## Ttc1, Tetratricopeptide repeat protein 1, Drosophila melanogaster

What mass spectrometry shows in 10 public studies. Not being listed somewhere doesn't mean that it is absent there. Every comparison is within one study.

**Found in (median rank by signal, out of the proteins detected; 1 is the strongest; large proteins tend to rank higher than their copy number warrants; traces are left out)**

testis; #1100 of 5700 (1 study)
larva; #1400 of 5100 (2 studies, 1200 to 1700)
embryo; #860 of 1600 (1 study)
prepupa; #2500 of 6900 (1 study)
head; #2500 of 5300 (3 studies, 2400 to 2600)
S2R+ cells; #2400 of 4200 (1 study)

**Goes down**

POLγ exonuclease-deficient mtDNA mutator vs tamas wild-type control — fat body of third instar Drosophila melanogaster larvae — 1.7-fold (n=4)

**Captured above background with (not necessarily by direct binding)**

Golgi Mgat2-TurboID vs lacZ without TurboID — NeutrAvidin pull-downs of biotinylated proteins from fat body of Drosophila melanogaster larvae 6 h after wing imaginal disc ablation — quantified only in Golgi Mgat2-TurboID (n=3)
cytosolic V5-TurboID vs lacZ without TurboID — NeutrAvidin pull-downs of biotinylated proteins from fat body of Drosophila melanogaster larvae 6 h after wing imaginal disc ablation — quantified only in cytosolic V5-TurboID (n=3)
Golgi Mgat2-TurboID vs lacZ without TurboID — NeutrAvidin pull-downs of biotinylated proteins from fat body of non-ablated Drosophila melanogaster larvae, sampled at the 0 h time point — quantified only in Golgi Mgat2-TurboID (n=3)
cytosolic V5-TurboID vs lacZ without TurboID — NeutrAvidin pull-downs of biotinylated proteins from fat body of non-ablated Drosophila melanogaster larvae, sampled at the 0 h time point — quantified only in cytosolic V5-TurboID (n=3)
Golgi Mgat2-TurboID vs lacZ without TurboID — NeutrAvidin pull-downs of biotinylated proteins from fat body of non-ablated Drosophila melanogaster larvae, sampled at the 6 h time point — quantified only in Golgi Mgat2-TurboID (n=3)
TurboID-Cmb vs control lacking Cmb — streptavidin pull-downs of the detergent-insoluble fraction from Drosophila S2 cells — quantified only in TurboID-Cmb (n=3)
Cmb:GFP with GFP nanobody-TurboID vs flies without Cmb:GFP — streptavidin pull-downs from testes lysates of Drosophila expressing GFP nanobody-TurboID — 2.1-fold (n=3)